**Equus caballus ARPC3 (Actin-related protein 2/3 complex subunit 3)**

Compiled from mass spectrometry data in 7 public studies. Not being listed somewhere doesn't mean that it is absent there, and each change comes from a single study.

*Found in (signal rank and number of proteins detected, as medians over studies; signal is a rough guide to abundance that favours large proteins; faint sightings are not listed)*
endometrium | rank 400 of 2000 (1 study)
superficial digital flexor tendon | rank 670 of 4600 (1 study)
common digital extensor tendon | rank 630 of 3800 (1 study)
articular cartilage | rank 610 of 3000 (1 study)
deep digital flexor tendon | rank 700 of 3900 (1 study)
dental pulp | rank 350 of 880 (1 study)
right atrium | rank 1100 of 3900 (2 studies, 920 to 1200)
left ventricle | rank 1100 of 3600 (2 studies, 1000 to 1200)
left atrium | rank 1100 of 3100 (3 studies, 840 to 1400)
right ventricle | rank 1400 of 4600 (1 study)